Title: DUF1681 domain-containing protein (NECAP1) in Gallus gallus [A0A1D5P835]

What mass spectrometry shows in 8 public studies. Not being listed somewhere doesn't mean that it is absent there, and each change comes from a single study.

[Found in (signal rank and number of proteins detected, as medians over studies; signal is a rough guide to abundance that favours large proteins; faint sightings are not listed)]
brain; #1200 of 6300 (1 study)
midbrain; #1500 of 5800 (1 study)
liver; #2300 of 5300 (1 study)
DT40 cells; #2700 of 5100 (2 studies, 2600 to 2700)
chondrogenic micromass culture; #2900 of 5900 (1 study)
bursa of Fabricius (Gallus gallus with Reticuloendotheliosis virus); #3900 of 5600 (1 study)

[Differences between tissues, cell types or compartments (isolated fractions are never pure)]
Gallus gallus embryo cells; migrasomes (trypsin) vs cell body: 1.4-fold lower (n=2)